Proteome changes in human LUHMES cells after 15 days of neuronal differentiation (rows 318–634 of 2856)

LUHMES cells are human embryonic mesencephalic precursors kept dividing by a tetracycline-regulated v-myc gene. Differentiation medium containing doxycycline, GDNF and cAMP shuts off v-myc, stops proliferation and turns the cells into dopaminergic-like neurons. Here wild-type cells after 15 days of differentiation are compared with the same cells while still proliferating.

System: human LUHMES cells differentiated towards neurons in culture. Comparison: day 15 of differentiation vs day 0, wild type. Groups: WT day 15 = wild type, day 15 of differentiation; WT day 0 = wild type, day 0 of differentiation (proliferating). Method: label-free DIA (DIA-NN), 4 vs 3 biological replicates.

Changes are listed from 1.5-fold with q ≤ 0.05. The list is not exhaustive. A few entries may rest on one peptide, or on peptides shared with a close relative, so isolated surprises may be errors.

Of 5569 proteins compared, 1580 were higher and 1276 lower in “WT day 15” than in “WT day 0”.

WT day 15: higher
WD repeat-containing protein 37 (WDR37) [Q9Y2I8]: 8x, 4/4 agree; Peroxisomal acyl-coenzyme A oxidase 3 (ACOX3) [O15254]: 8x, 4/4 agree; Neurocalcin-delta (NCALD) [P61601]: 7.9x, 4/4 agree; Reticulon-4 (RTN4) [Q9NQC3]: 7.9x, 4/4 agree; Protein lin-7 homolog A (LIN7A) [O14910]: 7.7x, 4/4 agree; Ena/VASP-like protein (EVL) [Q9UI08]: 7.7x, 4/4 agree; Microtubule-associated protein RP/EB family member 2 (MAPRE2) [Q15555]: 7.6x, 4/4 agree; Sarcoplasmic/endoplasmic reticulum calcium ATPase 1 (ATP2A1) [O14983]: 7.6x, 4/4 agree; Seipin (BSCL2) [Q96G97]: 7.6x, 4/4 agree; Hydroxyacylglutathione hydrolase, mitochondrial (HAGH) [Q16775]: 7.6x, 4/4 agree; Dihydropyrimidinase-related protein 5 (DPYSL5) [Q9BPU6]: 7.5x, 4/4 agree; Ephrin-B2 (EFNB2) [P52799]: 7.5x, 4/4 agree; Ras-related protein Rab-5B (RAB5B) [P61020]: 7.3x, 4/4 agree; Tripartite motif-containing protein 2 (TRIM2) [Q9C040]: 7.3x, 4/4 agree; Vesicle-associated membrane protein 2 (VAMP2) [P63027]: 7.3x, 4/4 agree; Four and a half LIM domains protein 1 (FHL1) [Q13642]: 7.3x, 4/4 agree; Transmembrane protein 132A (TMEM132A) [Q24JP5]: 7.3x, 4/4 agree; Medium-chain acyl-CoA ligase ACSF2, mitochondrial (ACSF2) [Q96CM8]: 7.3x, 4/4 agree; Guanine nucleotide-binding protein G(i) subunit alpha-1 (GNAI1) [P63096]: 7.2x, 4/4 agree; Kinesin light chain 4 (KLC4) [Q9NSK0]: 7.2x, 4/4 agree; Putative phospholipase B-like 2 (PLBD2) [Q8NHP8]: 7.2x, 4/4 agree; Actin filament-associated protein 1 (AFAP1) [Q8N556]: 7.1x, 4/4 agree; Microtubule-associated protein 1B (MAP1B) [P46821]: 7.1x, 4/4 agree; Transcription factor COE1 (EBF1) [Q9UH73]: 7.1x, 4/4 agree; Dynein light chain 2, cytoplasmic (DYNLL2) [Q96FJ2]: 7x, 4/4 agree; Ankyrin-2 (ANK2) [Q01484]: 7x, 4/4 agree; RUS family member 1 (RUSF1) [Q96GQ5]: 6.9x, 3/3 agree; Protein deacetylase HDAC6 (HDAC6) [Q9UBN7]: 6.9x, 4/4 agree; Caspase-3 (CASP3) [P42574]: 6.8x, 4/4 agree.
Zinc finger C2HC domain-containing protein 1A (ZC2HC1A) [Q96GY0]: 6.8x, 4/4 agree; Membrane-bound acylglycerophosphatidylinositol O-acyltransferase MBOAT7 (MBOAT7) [Q96N66]: 6.7x, 4/4 agree; Nucleoside diphosphate kinase 3 (NME3) [Q13232]: 6.7x, 4/4 agree; PRA1 family protein 3 (ARL6IP5) [O75915]: 6.6x, 4/4 agree; Endoplasmic reticulum junction formation protein lunapark (LNPK) [Q9C0E8]: 6.6x, 4/4 agree; Protein NDRG1 (NDRG1) [Q92597]: 6.6x, 4/4 agree; Prenylcysteine oxidase 1-like (PCYOX1L) [Q8NBM8]: 6.5x, 4/4 agree; MTOR-associated protein MEAK7 (MEAK7) [Q6P9B6]: 6.5x, 4/4 agree; GTPase HRas (HRAS) [P01112]: 6.5x, 4/4 agree; Galectin-related protein (LGALSL) [Q3ZCW2]: 6.5x, 4/4 agree; Plexin-A1 (PLXNA1) [Q9UIW2]: 6.5x, 4/4 agree; Progranulin (GRN) [P28799]: 6.5x, 4/4 agree; Inactive hydroxysteroid dehydrogenase-like protein 1 (HSDL1) [Q3SXM5]: 6.4x, 4/4 agree; Alpha-adducin (ADD1) [P35611]: 6.4x, 4/4 agree; Tubulin beta-3 chain (TUBB3) [Q13509]: 6.4x, 4/4 agree; PRA1 family protein 2 (PRAF2) [O60831]: 6.4x, 4/4 agree; EPM2A-interacting protein 1 (EPM2AIP1) [Q7L775]: 6.4x, 4/4 agree; cAMP-dependent protein kinase inhibitor gamma (PKIG) [Q9Y2B9]: 6.4x, 4/4 agree; SEC14 domain and spectrin repeat-containing protein 1 (SESTD1) [Q86VW0]: 6.3x, 4/4 agree; CD276 antigen (CD276) [Q5ZPR3]: 6.3x, 4/4 agree; Adenosine 5'-monophosphoramidase HINT3 (HINT3) [Q9NQE9]: 6.2x, 4/4 agree; Fibronectin type III and SPRY domain-containing protein 1 (FSD1) [Q9BTV5]: 6.2x, 4/4 agree; Copper chaperone for superoxide dismutase (CCS) [O14618]: 6.1x, 4/4 agree; Kalirin (KALRN) [O60229]: 6.1x, 4/4 agree; Reticulophagy regulator 2 (RETREG2) [Q8NC44]: 6.1x, 4/4 agree; Monoacylglycerol lipase ABHD6 (ABHD6) [Q9BV23]: 6x, 4/4 agree; Aldehyde dehydrogenase, mitochondrial (ALDH2) [P05091]: 6x, 4/4 agree; Inositol polyphosphate 1-phosphatase (INPP1) [P49441]: 5.9x, 3/3 agree; Inositol polyphosphate 5-phosphatase OCRL (OCRL) [Q01968]: 5.9x, 4/4 agree.
Hepatoma-derived growth factor-related protein 3 (HDGFL3) [Q9Y3E1]: 5.9x, 4/4 agree; L-xylulose reductase (DCXR) [Q7Z4W1]: 5.9x, 4/4 agree; cAMP-dependent protein kinase catalytic subunit alpha (PRKACA) [P17612]: 5.9x, 4/4 agree; Unconventional myosin-VI (MYO6) [Q9UM54]: 5.8x, 4/4 agree; Plasma membrane calcium-transporting ATPase 4 (ATP2B4) [P23634]: 5.8x, 4/4 agree; Serine/threonine-protein kinase BRSK2 (BRSK2) [Q8IWQ3]: 5.8x, 4/4 agree; Proenkephalin-B (PDYN) [P01213]: 5.8x, 2/2 agree; V-type proton ATPase 116 kDa subunit a 1 (ATP6V0A1) [Q93050]: 5.7x, 4/4 agree; Dihydropyrimidinase-related protein 2 (DPYSL2) [Q16555]: 5.7x, 4/4 agree; SH3 domain-binding glutamic acid-rich-like protein 2 (SH3BGRL2) [Q9UJC5]: 5.7x, 4/4 agree; Cell adhesion molecule 1 (CADM1) [Q9BY67]: 5.7x, 4/4 agree; cAMP-dependent protein kinase catalytic subunit beta (PRKACB) [P22694]: 5.7x, 4/4 agree; [F-actin]-monooxygenase MICAL1 (MICAL1) [Q8TDZ2]: 5.7x, 4/4 agree; Protein NDRG2 (NDRG2) [Q9UN36]: 5.6x, 3/3 agree; Cathepsin B (CTSB) [P07858]: 5.6x, 4/4 agree; CAP-Gly domain-containing linker protein 2 (CLIP2) [Q9UDT6]: 5.6x, 4/4 agree; Coronin-7 (CORO7) [P57737]: 5.6x, 4/4 agree; Alpha-N-acetylgalactosaminidase (NAGA) [P17050]: 5.6x, 4/4 agree; Alpha-synuclein (SNCA) [P37840]: 5.6x, 4/4 agree; Kinesin heavy chain isoform 5C (KIF5C) [O60282]: 5.6x, 4/4 agree; Transcription factor COE3 (EBF3) [Q9H4W6]: 5.6x, 4/4 agree; Myelin expression factor 2 (MYEF2) [Q9P2K5]: 5.6x, 4/4 agree; Adaptin ear-binding coat-associated protein 1 (NECAP1) [Q8NC96]: 5.5x, 4/4 agree; Junction plakoglobin (JUP) [P14923]: 5.5x, 4/4 agree; N-acylneuraminate cytidylyltransferase (CMAS) [Q8NFW8]: 5.5x, 4/4 agree; F-box only protein 44 (FBXO44) [Q9H4M3]: 5.5x, 3/3 agree; Mitogen-activated protein kinase 8 (MAPK8) [P45983]: 5.5x, 4/4 agree; Phosphofurin acidic cluster sorting protein 2 (PACS2) [Q86VP3]: 5.4x, 4/4 agree; Coronin-2B (CORO2B) [Q9UQ03]: 5.4x, 4/4 agree.
Tubulin alpha-8 chain (TUBA8) [Q9NY65]: 5.4x, 3/3 agree; Guanine nucleotide-binding protein G(i) subunit alpha-2 (GNAI2) [P04899]: 5.4x, 4/4 agree; Synaptic vesicle membrane protein VAT-1 homolog (VAT1) [Q99536]: 5.4x, 4/4 agree; Girdin (CCDC88A) [Q3V6T2]: 5.4x, 4/4 agree; Gamma-glutamyl hydrolase (GGH) [Q92820]: 5.3x, 4/4 agree; F-box/LRR-repeat protein 20 (FBXL20) [Q96IG2]: 5.3x, 4/4 agree; Rho guanine nucleotide exchange factor 10-like protein (ARHGEF10L) [Q9HCE6]: 5.3x, 4/4 agree; Acetyl-coenzyme A synthetase, cytoplasmic (ACSS2) [Q9NR19]: 5.2x, 4/4 agree; Syntaxin-7 (STX7) [O15400]: 5.2x, 4/4 agree; Protein tweety homolog 3 (TTYH3) [Q9C0H2]: 5.2x, 4/4 agree; WD repeat-containing protein 7 (WDR7) [Q9Y4E6]: 5.2x, 4/4 agree; Prenylcysteine oxidase 1 (PCYOX1) [Q9UHG3]: 5.2x, 4/4 agree; Phosphatidylinositol 5-phosphate 4-kinase type-2 beta (PIP4K2B) [P78356]: 5.2x, 4/4 agree; Insulin-like growth factor 1 receptor (IGF1R) [P08069]: 5.1x, 4/4 agree; Trafficking protein particle complex subunit 10 (TRAPPC10) [P48553]: 5.1x, 3/3 agree; CREB-regulated transcription coactivator 1 (CRTC1) [Q6UUV9]: 5.1x, 4/4 agree; IQ motif and SEC7 domain-containing protein 1 (IQSEC1) [Q6DN90]: 5.1x, 4/4 agree; Regulator of G-protein signaling 12 (RGS12) [O14924]: 5x, 4/4 agree.

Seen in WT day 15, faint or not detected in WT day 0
AP-3 complex subunit beta-2 (AP3B2) [Q13367]: 4/4 replicates; Neural cell adhesion molecule 2 (NCAM2) [O15394]: 4/4 replicates; Serine/threonine-protein kinase DCLK2 (DCLK2) [Q8N568]: 4/4 replicates; Discoidin, CUB and LCCL domain-containing protein 2 (DCBLD2) [Q96PD2]: 4/4 replicates; Serpin B9 (SERPINB9) [P50453]: 4/4 replicates; FSD1-like protein (FSD1L) [Q9BXM9]: 4/4 replicates; Phosphofurin acidic cluster sorting protein 1 (PACS1) [Q6VY07]: 4/4 replicates; Glutathione S-transferase A4 (GSTA4) [O15217]: 4/4 replicates; Stearoyl-CoA desaturase 5 (SCD5) [Q86SK9]: 4/4 replicates; G protein-coupled receptor kinase 5 (GRK5) [P34947]: 4/4 replicates; Protein phosphatase 1 regulatory subunit 1C (PPP1R1C) [Q8WVI7]: 4/4 replicates; Probable E3 ubiquitin-protein ligase HECTD4 (HECTD4) [Q9Y4D8]: 4/4 replicates; Galectin-3-binding protein (LGALS3BP) [Q08380]: 4/4 replicates; WD repeat-containing protein 47 (WDR47) [O94967]: 4/4 replicates; Plasma membrane calcium-transporting ATPase 3 (ATP2B3) [Q16720]: 4/4 replicates; WD repeat-containing protein 13 (WDR13) [Q9H1Z4]: 4/4 replicates; Chromogranin-A (CHGA) [P10645]: 4/4 replicates; Intraflagellar transport protein 27 homolog (IFT27) [Q9BW83]: 4/4 replicates; CUGBP Elav-like family member 3 (CELF3) [Q5SZQ8]: 4/4 replicates; Carnitine O-acetyltransferase (CRAT) [P43155]: 4/4 replicates; ELAV-like protein 4 (ELAVL4) [P26378]: 4/4 replicates; Glutamate receptor 2 (GRIA2) [P42262]: 4/4 replicates; NAC-alpha domain-containing protein 1 (NACAD) [O15069]: 4/4 replicates; Protein rogdi homolog (ROGDI) [Q9GZN7]: 4/4 replicates; SRC kinase signaling inhibitor 1 (SRCIN1) [Q9C0H9]: 4/4 replicates.
Disheveled-associated activator of morphogenesis 1 (DAAM1) [Q9Y4D1]: 4/4 replicates; Tenascin (TNC) [P24821]: 4/4 replicates; Protein LBH (LBH) [Q53QV2]: 4/4 replicates; NAD-dependent protein deacetylase sirtuin-2 (SIRT2) [Q8IXJ6]: 4/4 replicates; Actin-like protein 6B (ACTL6B) [O94805]: 4/4 replicates; Neurocan core protein (NCAN) [O14594]: 4/4 replicates; Neurexin-1 (NRXN1) [Q9ULB1]: 4/4 replicates; Secretogranin-3 (SCG3) [Q8WXD2]: 4/4 replicates; Selenoprotein M (SELENOM) [Q8WWX9]: 4/4 replicates; T-cell immunomodulatory protein (ITFG1) [Q8TB96]: 4/4 replicates; Cellular retinoic acid-binding protein 2 (CRABP2) [P29373]: 4/4 replicates; Neuroligin-2 (NLGN2) [Q8NFZ4]: 4/4 replicates; Leucine zipper putative tumor suppressor 1 (LZTS1) [Q9Y250]: 4/4 replicates; Active breakpoint cluster region-related protein (ABR) [Q12979]: 4/4 replicates; Pleckstrin homology domain-containing family A member 6 (PLEKHA6) [Q9Y2H5]: 4/4 replicates; Serine/threonine-protein kinase BRSK1 (BRSK1) [Q8TDC3]: 4/4 replicates; Serine incorporator 1 (SERINC1) [Q9NRX5]: 4/4 replicates; Mitochondrial carnitine/acylcarnitine carrier protein (SLC25A20) [O43772]: 4/4 replicates; Cytoplasmic dynein 1 intermediate chain 1 (DYNC1I1) [O14576]: 4/4 replicates; Synaptogyrin-3 (SYNGR3) [O43761]: 4/4 replicates; Adhesion G protein-coupled receptor L3 (ADGRL3) [Q9HAR2]: 4/4 replicates; C-Maf-inducing protein (CMIP) [Q8IY22]: 4/4 replicates; Cell adhesion molecule 3 (CADM3) [Q8N126]: 4/4 replicates; Solute carrier family 2, facilitated glucose transporter member 3 (SLC2A3) [P11169]: 4/4 replicates; Lactadherin (MFGE8) [Q08431]: 4/4 replicates.
Homer protein homolog 3 (HOMER3) [Q9NSC5]: 4/4 replicates; Zinc finger protein DPF3 (DPF3) [Q92784]: 4/4 replicates; Clusterin (CLU) [P10909]: 4/4 replicates; Receptor-type tyrosine-protein phosphatase S (PTPRS) [Q13332]: 4/4 replicates; Secretory carrier-associated membrane protein 5 (SCAMP5) [Q8TAC9]: 4/4 replicates; Synaptojanin-1 (SYNJ1) [O43426]: 4/4 replicates; Protein sidekick-1 (SDK1) [Q7Z5N4]: 4/4 replicates; Amphiphysin (AMPH) [P49418]: 4/4 replicates; Contactin-associated protein 1 (CNTNAP1) [P78357]: 4/4 replicates; CYFIP-related Rac1 interactor A (CYRIA) [Q9H0Q0]: 4/4 replicates; Cadherin EGF LAG seven-pass G-type receptor 3 (CELSR3) [Q9NYQ7]: 4/4 replicates; Protein lin-28 homolog A (LIN28A) [Q9H9Z2]: 4/4 replicates; Calcium-independent phospholipase A2-gamma (PNPLA8) [Q9NP80]: 4/4 replicates; RUN domain-containing protein 3A (RUNDC3A) [Q59EK9]: 4/4 replicates; Lymphocyte antigen 6H (LY6H) [O94772]: 4/4 replicates; Protein HID1 (HID1) [Q8IV36]: 4/4 replicates; C-Jun-amino-terminal kinase-interacting protein 3 (MAPK8IP3) [Q9UPT6]: 4/4 replicates; Sorbin and SH3 domain-containing protein 2 (SORBS2) [O94875]: 4/4 replicates; Uncharacterized protein KIAA0930 (KIAA0930) [Q6ICG6]: 4/4 replicates; Neuronal growth regulator 1 (NEGR1) [Q7Z3B1]: 4/4 replicates; Synaptotagmin-7 (SYT7) [O43581]: 4/4 replicates; RNA-binding protein Nova-1 (NOVA1) [P51513]: 4/4 replicates; Tissue alpha-L-fucosidase (FUCA1) [P04066]: 4/4 replicates; Semaphorin-4D (SEMA4D) [Q92854]: 4/4 replicates; Breakpoint cluster region protein (BCR) [P11274]: 4/4 replicates.
Neuron navigator 2 (NAV2) [Q8IVL1]: 4/4 replicates; Phospholipid phosphatase-related protein type 3 (PLPPR3) [Q6T4P5]: 4/4 replicates; Agrin (AGRN) [O00468]: 4/4 replicates; Complexin-2 (CPLX2) [Q6PUV4]: 4/4 replicates; Insulin-like growth factor-binding protein-like 1 (IGFBPL1) [Q8WX77]: 4/4 replicates; Protocadherin-16 (DCHS1) [Q96JQ0]: 4/4 replicates; GTPase KRas (KRAS) [P01116]: 4/4 replicates; Cyclin-dependent kinase 14 (CDK14) [O94921]: 4/4 replicates; TOM1-like protein 2 (TOM1L2) [Q6ZVM7]: 4/4 replicates; Phosphoprotein associated with glycosphingolipid-enriched microdomains 1 (PAG1) [Q9NWQ8]: 4/4 replicates; Voltage-dependent L-type calcium channel subunit beta-3 (CACNB3) [P54284]: 4/4 replicates; Isoaspartyl peptidase/L-asparaginase (ASRGL1) [Q7L266]: 4/4 replicates; WD repeat and FYVE domain-containing protein 3 (WDFY3) [Q8IZQ1]: 4/4 replicates; Potassium voltage-gated channel subfamily B member 2 (KCNB2) [Q92953]: 4/4 replicates; Prolow-density lipoprotein receptor-related protein 1 (LRP1) [Q07954]: 4/4 replicates; Solute carrier family 53 member 1 (XPR1) [Q9UBH6]: 4/4 replicates; Phosphatidylinositol-3-phosphate phosphatase MTMR7 (MTMR7) [Q9Y216]: 4/4 replicates; Amyloid beta precursor like protein 1 (APLP1) [P51693]: 4/4 replicates; Shootin-1 (SHTN1) [A0MZ66]: 4/4 replicates; H(+)/Cl(-) exchange transporter 6 (CLCN6) [P51797]: 4/4 replicates; Espin (ESPN) [B1AK53]: 4/4 replicates; Contactin-5 (CNTN5) [O94779]: 4/4 replicates; Calpain-5 (CAPN5) [O15484]: 4/4 replicates; Rap1 GTPase-activating protein 2 (RAP1GAP2) [Q684P5]: 4/4 replicates; Immunoglobulin superfamily containing leucine-rich repeat protein 2 (ISLR2) [Q6UXK2]: 4/4 replicates.
Neurexin-2 (NRXN2) [Q9P2S2]: 4/4 replicates; RUN and FYVE domain-containing protein 2 (RUFY2) [Q8WXA3]: 4/4 replicates; Cyclin-dependent kinase inhibitor 1B (CDKN1B) [P46527]: 4/4 replicates; Tomoregulin-2 (TMEFF2) [Q9UIK5]: 4/4 replicates; Deoxyguanosine kinase, mitochondrial (DGUOK) [Q16854]: 4/4 replicates; Zinc finger CCHC domain-containing protein 17 (ZCCHC17) [Q9NP64]: 4/4 replicates.

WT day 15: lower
DNA replication licensing factor MCM3 (MCM3) [P25205]: 5.7x, 4/4 agree; Probable ATP-dependent RNA helicase DDX10 (DDX10) [Q13206]: 5.7x, 3/3 agree; GTP-binding protein 10 (GTPBP10) [A4D1E9]: 5.7x, 3/3 agree; Condensin complex subunit 3 (NCAPG) [Q9BPX3]: 5.6x, 4/4 agree; DNA replication licensing factor MCM5 (MCM5) [P33992]: 5.6x, 4/4 agree; Proliferating cell nuclear antigen (PCNA) [P12004]: 5.6x, 4/4 agree; Nucleolar protein 16 (NOP16) [Q9Y3C1]: 5.6x, 4/4 agree; DDB1- and CUL4-associated factor 13 (DCAF13) [Q9NV06]: 5.5x, 4/4 agree; Pescadillo homolog (PES1) [O00541]: 5.5x, 4/4 agree; 4-hydroxyphenylpyruvate dioxygenase-like protein (HPDL) [Q96IR7]: 5.5x, 4/4 agree; Cyclin-dependent kinase 4 (CDK4) [P11802]: 5.5x, 2/2 agree; DNA replication licensing factor MCM2 (MCM2) [P49736]: 5.5x, 4/4 agree; DNA replication licensing factor MCM6 (MCM6) [Q14566]: 5.4x, 4/4 agree; Gem-associated protein 6 (GEMIN6) [Q8WXD5]: 5.4x, 2/2 agree; Dimethyladenosine transferase 2, mitochondrial (TFB2M) [Q9H5Q4]: 5.4x, 3/3 agree; WD repeat-containing protein 75 (WDR75) [Q8IWA0]: 5.4x, 4/4 agree; DNA ligase 1 (LIG1) [P18858]: 5.4x, 3/3 agree; Mitotic spindle assembly checkpoint protein MAD2A (MAD2L1) [Q13257]: 5.3x, 4/4 agree; Probable ATP-dependent RNA helicase DHX37 (DHX37) [Q8IY37]: 5.3x, 3/3 agree; U3 small nucleolar RNA-interacting protein 2 (RRP9) [O43818]: 5.3x, 3/3 agree; WD repeat-containing protein 46 (WDR46) [O15213]: 5.3x, 3/3 agree.
DNA primase small subunit (PRIM1) [P49642]: 5.3x, 3/3 agree; Protein regulator of cytokinesis 1 (PRC1) [O43663]: 5.3x, 2/2 agree; DNA replication licensing factor MCM7 (MCM7) [P33993]: 5.3x, 4/4 agree; Gem-associated protein 5 (GEMIN5) [Q8TEQ6]: 5.3x, 4/4 agree; DNA-directed RNA polymerase I subunit RPA34 (POLR1G) [O15446]: 5.2x, 3/3 agree; Monofunctional C1-tetrahydrofolate synthase, mitochondrial (MTHFD1L) [Q6UB35]: 5.2x, 4/4 agree; Nucleolar protein 6 (NOL6) [Q9H6R4]: 5.2x, 4/4 agree; Unhealthy ribosome biogenesis protein 2 homolog (URB2) [Q14146]: 5.2x, 3/3 agree; Kinesin-like protein KIFC1 (KIFC1) [Q9BW19]: 5.2x, 2/2 agree; Importin subunit alpha-8 (KPNA7) [A9QM74]: 5.1x, 2/2 agree; HAUS augmin-like complex subunit 7 (HAUS7) [Q99871]: 5.1x, 2/2 agree; Nestin (NES) [P48681]: 5.1x, 4/4 agree; 60S ribosome subunit biogenesis protein NIP7 homolog (NIP7) [Q9Y221]: 5.1x, 3/3 agree; DNA replication complex GINS protein SLD5 (GINS4) [Q9BRT9]: 5x, 2/2 agree; Probable ribosome biogenesis protein RLP24 (RSL24D1) [Q9UHA3]: 5x, 2/2 agree; Mitochondrial thiamine pyrophosphate carrier (SLC25A19) [Q9HC21]: 5x, 2/2 agree; Telomere-associated protein RIF1 (RIF1) [Q5UIP0]: 5x, 4/4 agree; MKI67 FHA domain-interacting nucleolar phosphoprotein (NIFK) [Q9BYG3]: 5x, 3/3 agree; Equilibrative nucleoside transporter 1 (SLC29A1) [Q99808]: 5x, 3/3 agree; mRNA turnover protein 4 homolog (MRTO4) [Q9UKD2]: 4.9x, 4/4 agree; U3 small nucleolar ribonucleoprotein protein IMP4 (IMP4) [Q96G21]: 4.9x, 3/3 agree.
Ribosomal protein uL30-like (RPL7L1) [Q6DKI1]: 4.9x, 3/3 agree; DNA polymerase alpha subunit B (POLA2) [Q14181]: 4.9x, 3/3 agree; Nuclear receptor 2C2-associated protein (NR2C2AP) [Q86WQ0]: 4.9x, 2/2 agree; UPF0690 protein C1orf52 (C1orf52) [Q8N6N3]: 4.9x, 2/2 agree; Translation initiation factor eIF2 assembly protein (CDC123) [O75794]: 4.9x, 3/3 agree; Protein timeless homolog (TIMELESS) [Q9UNS1]: 4.9x, 2/2 agree; tRNA-dihydrouridine(47) synthase [NAD(P)(+)]-like (DUS3L) [Q96G46]: 4.9x, 3/3 agree; Probable ATP-dependent RNA helicase DDX27 (DDX27) [Q96GQ7]: 4.9x, 4/4 agree; Nucleolar MIF4G domain-containing protein 1 (NOM1) [Q5C9Z4]: 4.9x, 3/3 agree; Importin subunit alpha-1 (KPNA2) [P52292]: 4.9x, 4/4 agree; Nitric oxide-associated protein 1 (NOA1) [Q8NC60]: 4.8x, 3/3 agree; Protein zwilch homolog (ZWILCH) [Q9H900]: 4.8x, 3/3 agree; Protein KRI1 homolog (KRI1) [Q8N9T8]: 4.8x, 3/3 agree; Structural maintenance of chromosomes protein 4 (SMC4) [Q9NTJ3]: 4.8x, 4/4 agree; Intraflagellar transport protein 122 homolog (IFT122) [Q9HBG6]: 4.8x, 3/3 agree; Protein AATF (AATF) [Q9NY61]: 4.8x, 3/3 agree; Synaptophysin-like protein 1 (SYPL1) [Q16563]: 4.8x, 2/2 agree; Serine/threonine-protein kinase RIO1 (RIOK1) [Q9BRS2]: 4.7x, 3/3 agree; Ribonucleoside-diphosphate reductase large subunit (RRM1) [P23921]: 4.7x, 4/4 agree; GTP-binding protein 4 (GTPBP4) [Q9BZE4]: 4.7x, 4/4 agree; Guanine nucleotide-binding protein-like 3 (GNL3) [Q9BVP2]: 4.6x, 4/4 agree.
Zinc phosphodiesterase ELAC protein 2 (ELAC2) [Q9BQ52]: 4.6x, 4/4 agree; E3 ubiquitin/ISG15 ligase TRIM25 (TRIM25) [Q14258]: 4.6x, 3/3 agree; FAST kinase domain-containing protein 3, mitochondrial (FASTKD3) [Q14CZ7]: 4.6x, 2/2 agree; UPF0488 protein C8orf33 (C8orf33) [Q9H7E9]: 4.6x, 3/3 agree; U3 small nucleolar ribonucleoprotein protein MPP10 (MPHOSPH10) [O00566]: 4.6x, 3/3 agree; DNA polymerase alpha catalytic subunit (POLA1) [P09884]: 4.6x, 2/2 agree; Ribosomal RNA small subunit methyltransferase NEP1 (EMG1) [Q92979]: 4.6x, 4/4 agree; U3 small nucleolar RNA-associated protein 14 homolog A (UTP14A) [Q9BVJ6]: 4.6x, 4/4 agree; U3 small nucleolar ribonucleoprotein protein IMP3 (IMP3) [Q9NV31]: 4.6x, 4/4 agree; Ribosomal RNA processing protein 1 homolog A (RRP1) [P56182]: 4.6x, 4/4 agree; Neuroguidin (NGDN) [Q8NEJ9]: 4.6x, 4/4 agree; Zinc finger protein 593 (ZNF593) [O00488]: 4.6x, 3/3 agree; TBC1 domain family member 4 (TBC1D4) [O60343]: 4.5x, 3/3 agree; Protein CUSTOS (CUSTOS) [Q96C57]: 4.5x, 2/2 agree; Mitochondrial assembly of ribosomal large subunit protein 1 (MALSU1) [Q96EH3]: 4.5x, 3/3 agree; Bromodomain adjacent to zinc finger domain protein 1A (BAZ1A) [Q9NRL2]: 4.5x, 4/4 agree; tRNA (guanine-N(7)-)-methyltransferase (METTL1) [Q9UBP6]: 4.5x, 4/4 agree; Cyclin-dependent kinase 1 (CDK1) [P06493]: 4.5x, 4/4 agree; Metal cation symporter ZIP14 (SLC39A14) [Q15043]: 4.5x, 3/3 agree; Cytoplasmic tRNA 2-thiolation protein 2 (CTU2) [Q2VPK5]: 4.4x, 2/2 agree; Four and a half LIM domains protein 2 (FHL2) [Q14192]: 4.4x, 3/3 agree.
Atlastin-3 (ATL3) [Q6DD88]: 4.4x, 3/3 agree; Protein CMSS1 (CMSS1) [Q9BQ75]: 4.3x, 3/3 agree; U3 small nucleolar RNA-associated protein 4 homolog (UTP4) [Q969X6]: 4.3x, 4/4 agree; Protein ecdysoneless homolog (ECD) [O95905]: 4.3x, 3/3 agree; Oligoribonuclease, mitochondrial (REXO2) [Q9Y3B8]: 4.3x, 3/3 agree; NF-kappa-B inhibitor beta (NFKBIB) [Q15653]: 4.3x, 3/3 agree; Cullin-4A (CUL4A) [Q13619]: 4.3x, 3/3 agree; Multifunctional protein CAD (CAD) [P27708]: 4.3x, 4/4 agree; BRCA2 and CDKN1A-interacting protein (BCCIP) [Q9P287]: 4.3x, 4/4 agree; Notchless protein homolog 1 (NLE1) [Q9NVX2]: 4.2x, 4/4 agree; Probable rRNA-processing protein EBP2 (EBNA1BP2) [Q99848]: 4.2x, 4/4 agree; Probable RNA-binding protein 19 (RBM19) [Q9Y4C8]: 4.2x, 3/3 agree; DNA replication complex GINS protein PSF2 (GINS2) [Q9Y248]: 4.2x, 3/3 agree; Pumilio homolog 3 (PUM3) [Q15397]: 4.2x, 3/3 agree; Nucleolar protein 14 (NOP14) [P78316]: 4.2x, 3/3 agree; Ribosome production factor 2 homolog (RPF2) [Q9H7B2]: 4.2x, 4/4 agree; Kelch domain-containing protein 4 (KLHDC4) [Q8TBB5]: 4.2x, 2/2 agree; Cystathionine beta-synthase (CBS) [P35520]: 4.2x, 4/4 agree; Nucleolar complex protein 4 homolog (NOC4L) [Q9BVI4]: 4.2x, 4/4 agree; Importin-4 (IPO4) [Q8TEX9]: 4.2x, 4/4 agree; Bifunctional 3'-5' exonuclease/ATP-dependent helicase WRN (WRN) [Q14191]: 4.2x, 2/2 agree.
Bifunctional methylenetetrahydrofolate dehydrogenase/cyclohydrolase, mitochondrial (MTHFD2) [P13995]: 4.1x, 4/4 agree.